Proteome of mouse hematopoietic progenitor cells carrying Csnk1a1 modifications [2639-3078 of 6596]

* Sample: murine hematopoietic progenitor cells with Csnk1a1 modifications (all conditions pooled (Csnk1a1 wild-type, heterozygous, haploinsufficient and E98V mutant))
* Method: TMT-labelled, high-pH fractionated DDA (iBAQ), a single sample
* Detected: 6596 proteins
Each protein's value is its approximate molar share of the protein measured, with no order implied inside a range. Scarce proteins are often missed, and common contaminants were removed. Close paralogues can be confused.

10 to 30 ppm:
Abcd3 [P55096]; Abcf3 [Q8K268]; Abhd11 [Q8K4F5]; Abhd12 [Q99LR1]; Abitram [Q80ZQ9]; Abr [Q5SSL4]; Acox3 [Q9EPL9]; Acsf3 [Q3URE1]; Acss1 [Q99NB1]; Adam17 [Q9Z0F8]; Add3 [Q9QYB5]; Adgrl4 [Q923X1]; Adprs [Q8CG72]; Akr1e2 [Q9DCT1]; Aldh3a2 [P47740]; Aldh6a1 [Q9EQ20]; Anapc5 [Q8BTZ4]; Angptl2 [Q9R045]; Ankfy1 [Q810B6]; Anks1a [P59672]; Ap1s1 [P61967]; Ap3d1 [O54774].
Apeh [Q8R146]; Apip [Q9WVQ5]; Apobr [Q8VBT6]; Arap1 [Q4LDD4]; Arhgap25 [Q8BYW1]; Arhgap26 [Q6ZQ82]; Arhgef7 [Q9ES28]; Arl11 [Q6P3A9]; Arl3 [Q9WUL7]; Arrb2 [Q91YI4]; Asf1b [Q9DAP7]; Atad2 [Q8CDM1]; Atp11b [Q6DFW5]; Atpaf2 [Q91YY4]; Atxn7l3b [Q3UD01]; Auh [Q9JLZ3]; Aurkb [O70126]; Babam1 [Q3UI43]; Bacc1 [Q9DCT6]; Bace1 [P56818]; Bag5 [Q8CI32]; Baz1a [O88379].
Bccip [Q9CWI3]; Bcl7a [Q9CXE2]; Bcl7b [Q921K9]; Bcl7c [O08664]; Bloc1s2 [Q9CWG9]; Bms1 [Q6PGF5]; Cadm1 [Q8R5M8]; Camk1 [Q91YS8]; Card9 [A2AIV8]; Casp1 [P29452]; Cc2d1b [Q8BRN9]; Ccdc22 [Q9JIG7]; Ccdc25 [Q78PG9]; Ccdc51 [Q3URS9]; Ccdc6 [D3YZP9]; Ccl9 [P51670]; Cd2bp2 [Q9CWK3]; Cd37 [Q61470]; Cdc40 [Q9DC48]; Cdca8 [Q8BHX3]; Cdk19 [Q8BWD8]; Cdk5rap3 [Q99LM2].
Cdk7 [Q03147]; Cdkn2aip [Q8BI72]; Cdkn2aipnl [Q9D211]; Cebpz [P53569]; Cers5 [Q9D6K9]; Cert1 [Q9EQG9]; Chaf1a [Q9QWF0]; Chid1 [Q922Q9]; Chmp2b [Q8BJF9]; Ciao1 [Q99KN2]; Clip1 [Q922J3]; Cltb [Q6IRU5]; Cmas [Q99KK2]; Cnp [P16330]; Commd1 [Q8K4M5]; Commd3 [Q63829]; Commd4 [Q9CQ02]; Commd7 [Q8BG94]; Coq3 [Q8BMS4]; Coq5 [Q9CXI0]; Cpa3 [P15089]; Cpsf1 [Q9EPU4].
Cpsf2 [O35218]; Cstf2t [Q8C7E9]; Ctdp1 [Q7TSG2]; Ctdspl2 [Q8BG15]; Ctr9 [Q62018]; Ctss [O70370]; Cul4a [Q3TCH7]; Cul4b [A2A432]; Cyb561a3 [Q6P1H1]; Cyb5r1 [Q9DB73]; Dapp1 [Q9QXT1]; Dars2 [Q8BIP0]; Dcaf8 [Q8N7N5]; Dctn3 [Q9Z0Y1]; Dcun1d1 [Q9QZ73]; Dda1 [Q9D9Z5]; Ddx20 [Q9JJY4]; Ddx41 [Q91VN6]; Ddx49 [Q4FZF3]; Degs1 [O09005]; Dera [Q91YP3]; Dglucy [Q8BH86].
Dhdh [Q9DBB8]; Dhx37 [Q6NZL1]; Diablo [Q9JIQ3]; Dmap1 [Q9JI44]; Dock10 [Q8BZN6]; Dph5 [Q9CWQ0]; Dtx3l [Q3UIR3]; Ebf1/Ebf3 [Q07802]; Eif2ak2 [Q03963]; Eif2b1 [Q99LC8]; Eif2b3 [B1AUN2]; Eif4g3 [Q80XI3]; Elmo2 [Q8BHL5]; Eloa [Q8CB77]; Enoph1 [Q8BGB7]; Ercc6l [Q8BHK9]; Ero1b [Q8R2E9]; Exoc3 [Q6KAR6]; Exoc7 [O35250]; Exosc10 [P56960]; Fgfr1op2 [Q9CRA9]; Fhl3 [Q9R059].
Fto [Q8BGW1]; Gaa [P70699]; Gabpb2 [P81069]; Galnt2 [Q6PB93]; Galnt7 [Q80VA0]; Gapvd1 [Q6PAR5]; Gatad2a [Q8CHY6]; Gca [Q8VC88]; Gemin5 [Q8BX17]; Get4 [Q9D1H7]; Gfm2 [Q8R2Q4]; Gins3 [Q9CY94]; Glo1 [Q9CPU0]; Glyr1 [Q922P9]; Gmds [Q8K0C9]; Gmip [Q6PGG2]; Gne [Q91WG8]; Gnl1 [P36916]; Gnpnat1 [Q9JK38]; Golga2 [Q921M4]; Golim4 [Q8BXA1]; Golph3 [Q9CRA5].
Golph3l [Q8R088]; Gopc [Q8BH60]; Grsf1 [Q8C5Q4]; Gsdmd [Q9D8T2]; Gtf2a1 [Q99PM3]; Gtf2a2 [Q80ZM7]; Gtf2e2 [Q9D902]; Gtf3c5 [Q8R2T8]; Guk1 [Q64520]; Hars2 [Q99KK9]; Haus3 [Q8QZX2]; Haus4 [Q8BFT2]; Haus5 [Q9D786]; Hax1 [O35387]; Hbs1l [Q69ZS7]; Hddc2 [Q3SXD3]; Hdhd5 [Q91WM2]; Hgh1 [Q8C3I8]; Hgs [Q99LI8]; Hirip3 [Q8BLH7]; Hmbox1 [Q8BJA3]; Hmbs [P22907].
Hmg20a [Q9DC33]; Hmgcll1 [Q8JZS7]; Hspa4l [P48722]; Huwe1 [Q7TMY8]; Iah1 [Q9DB29]; Iap [P03975]; Ifi203 [O35368]; Igbp1 [Q61249]; Ikbkg [O88522]; Il16 [O54824]; Ing5 [Q9D8Y8]; Inip [Q3TXT3]; Ipo11 [Q8K2V6]; Iqgap2 [Q3UQ44]; Irf2bp1 [Q8R3Y8]; Isoc1 [Q91V64]; Itgb3 [O54890]; Kat7 [Q5SVQ0]; Kat8 [Q9D1P2]; Kctd1 [Q5M956]; Kctd9 [Q80UN1]; Kit [P05532].
Kti12 [Q9D1R2]; Lactb2 [Q99KR3]; Lancl2 [Q9JJK2]; Larp4 [Q8BWW4]; Lars2 [Q8VDC0]; Ldah [Q8BVA5]; Lig3 [P97386]; Lin7c [O88952]; Lpcat1 [Q3TFD2]; Lpxn [Q99N69]; Lrrfip2 [Q91WK0]; Lsg1 [Q3UM18]; Maip1 [Q8BHE8]; Man1a1 [P45700]; Map4 [P27546]; Mark2 [Q05512]; Max [P28574]; Maz [P56671]; Mccc1 [Q99MR8]; Mccc2 [Q3ULD5]; Mcee [Q9D1I5]; Med16 [Q6PGF3].
Med18 [Q9CZ82]; Med4 [Q9CQA5]; Med8 [Q9D7W5]; Metap1 [Q8BP48]; Mettl1 [Q9Z120]; Mettl16 [Q9CQG2]; Mia3 [Q8BI84]; Mien1 [Q9CQ86]; Mindy1 [Q76LS9]; Morc2a [Q69ZX6]; Mpc2 [Q9D023]; Mphosph10 [Q810V0]; Mrpl15 [Q9CPR5]; Mrpl53 [Q9D1H8]; Mrpl55 [Q9CZ83]; mt-Nd2 [P03893]; Mtfr1l [Q9CWE0]; Mtnd4 [P03911]; Mtpap [Q9D0D3]; Myl4 [P09541]; Myo1c [Q9WTI7]; Myo1f [P70248].
Nadk2 [Q8C5H8]; Nae1 [Q8VBW6]; Nanp [Q9CPT3]; Napg [Q9CWZ7]; Ndc1 [Q8VCB1]; Ndufaf3 [Q9JKL4]; Ndufaf7 [Q9CWG8]; Nedd4l [Q8CFI0]; Nelfcd [Q922L6]; Nemf [Q8CCP0]; Nln [Q91YP2]; Nme4 [Q9WV84]; Nmt2 [O70311]; Noc4l [Q8BHY2]; Nol7 [Q9D7Z3]; Nrdc [Q8BHG1]; Nrf1 [Q9WU00]; Nt5c2 [Q3V1L4]; Nt5c3a [Q9D020]; Ntmt1 [Q8R2U4]; Nubp1 [Q9R060]; Nucb2 [P81117].
Nudcd1 [Q6PIP5]; Nup188 [Q6ZQH8]; Opa3 [Q505D7]; Osbpl5 [Q9ER64]; Otud6b [Q8K2H2]; Pacs1 [Q8K212]; Paf1 [Q8K2T8]; Palm [Q9Z0P4]; Pcyt2 [Q922E4]; Pdcl3 [Q8BVF2]; Pdrg1 [P59048]; Pelo [Q80X73]; Pepd [Q11136]; Pex19 [Q8VCI5]; Pfkfb3 [A7UAK5]; Pgm2 [Q7TSV4]; Phka2 [Q8BWJ3]; Pigt [Q8BXQ2]; Pih1d1 [Q9CQJ2]; Pik3cb [Q8BTI9]; Pik3r1 [P26450]; Pld3 [O35405].
Plekho2 [Q8K124]; Plgrkt [Q9D3P8]; Pofut2 [Q8VHI3]; Pola1 [P33609]; Pold2 [O35654]; Poll [Q9QXE2]; Polr1d [P97304]; Polr2i [P60898]; Pon2 [Q62086]; Pon3 [Q62087]; Pop7 [Q9DCH2]; Ppig [A2AR02]; Ppil3 [Q9D6L8]; Ppil4 [Q9CXG3]; Ppp2r5e [Q61151]; Ppp4r3b [Q922R5]; Ppp6r3 [Q922D4]; Ppwd1 [Q8CEC6]; Prim1 [P20664]; Prkaa1 [Q5EG47]; Prodh [Q9WU79]; Prpf39 [Q8K2Z2].
Prtn3 [Q61096]; Psmf1 [Q8BHL8]; Psmg2 [Q9EST4]; Pstpip1 [P97814]; Ptcd2 [Q8R3K3]; Ptpre [P49446]; Pts [Q9R1Z7]; Pwp2 [Q8BU03]; Pygl [Q9ET01]; Qrich1 [Q3UA37]; Rab24 [P35290]; Rab3gap1 [Q80UJ7]; Rab3gap2 [Q8BMG7]; Rabep2 [Q91WG2]; Ramac [Q9CQY2]; Rap2c [Q8BU31]; Rasa3 [Q60790]; Rbbp5 [Q8BX09]; Rbm15 [Q0VBL3]; Rbm27 [Q5SFM8]; Rbm42 [Q91V81]; Rbm5 [Q91YE7].
Rcn1 [Q05186]; Rcsd1 [Q3UZA1]; Reps1 [O54916]; Rfc1 [P35601]; Rfk [Q8CFV9]; Rgs18 [Q99PG4]; Rida [P52760]; Riox1 [Q9JJF3]; Rmdn3 [Q3UJU9]; Rnaseh2b [Q80ZV0]; Rock1 [P70335]; Rpap3 [Q9D706]; Rpe [Q8VEE0]; Rpf1 [Q7TND5]; Rrp1b [Q91YK2]; Rrp7a [Q9D1C9]; Runx2 [Q08775]; Rwdd4 [Q9CPR1]; Scaf8 [Q6DID3]; Scamp1 [Q8K021]; Scamp4 [Q9JKV5]; Sdad1 [Q80UZ2].
Sec23a [Q01405]; Selenoh [Q3UQA7]; Selenos [Q9BCZ4]; Sepsecs [Q6P6M7]; Sfr1 [Q8BP27]; Sh3glb1 [Q9JK48]; Sh3glb2 [Q8R3V5]; Sh3kbp1 [Q8R550]; Shc1 [P98083]; Sigmar1 [O55242]; Slc29a1 [Q9JIM1]; Slc44a2 [Q8BY89]; Slx9 [P58468]; Smap1 [Q91VZ6]; Smarcad1 [Q04692]; Smpd4 [Q6ZPR5]; Snapin [Q9Z266]; Spc25 [Q3UA16]; Spout1 [Q3UHX9]; Sppl2a [Q9JJF9]; Spryd4 [Q91WK1]; Sptlc2 [P97363].
Srcap [A0A087WQ44]; Srek1 [Q8BZX4]; Srpk2 [O54781]; Stag1 [Q9D3E6]; Stard10 [Q9JMD3]; Stim1 [P70302]; Strn [O55106]; Stx12 [Q9ER00]; Stx4 [P70452]; Supt6h [Q62383]; Supv3l1 [Q80YD1]; Suz12 [Q80U70]; Syvn1 [Q9DBY1]; Szrd1 [Q6NXN1]; Taco1 [Q8K0Z7]; Taf10 [Q8K0H5]; Taf12 [Q8VE65]; Taf9 [Q8VI33]; Tbk1 [Q9WUN2]; Tbl2 [Q9R099]; Tex10 [Q3URQ0]; Thoc1 [Q8R3N6].
Thoc2 [B1AZI6]; Thoc3 [Q8VE80]; Thoc5 [Q8BKT7]; Tial1 [P70318]; Tmem126a [Q9D8Y1]; Tmem14c [Q9CQN6]; Tmem205 [Q91XE8]; Tmt1a [Q8C6B0]; Tmx2 [Q9D710]; Tnfaip8 [Q921Z5]; Trabd [Q99JY4]; Triap1 [Q9D8Z2]; Trp53rka [Q5U452]; Ttc33 [Q9D6K7]; Ttll12 [Q3UDE2]; Ttyh3 [Q6P5F7]; Tubg1/Tubg2 [P83887]; Txnl4a [P83877]; Uba3 [Q8C878]; Ube2r2 [Q6ZWZ2]; Ubxn7 [Q6P5G6]; Ufsp2 [Q99K23].
Usf1 [Q61069]; Usf2 [Q64705]; Usp10 [P52479]; Usp9x [P70398]; Utp3 [Q9JI13]; Vezf1 [Q5SXC4]; Vma12 [Q5SYH2]; Vps11 [Q91W86]; Vps52 [Q8C754]; Vti1a [O89116]; Vwa8 [Q8CC88]; Wapl [Q65Z40]; Wdfy2 [Q8BUB4]; Wdfy4 [E9Q2M9]; Wdhd1 [P59328]; Wdr48 [Q8BH57]; Wrnip1 [Q91XU0]; Wtap [Q9ER69]; Xpo7 [Q9EPK7]; Zc3h11a [Q6NZF1]; Zfr [O88532]; Zpr1 [Q62384].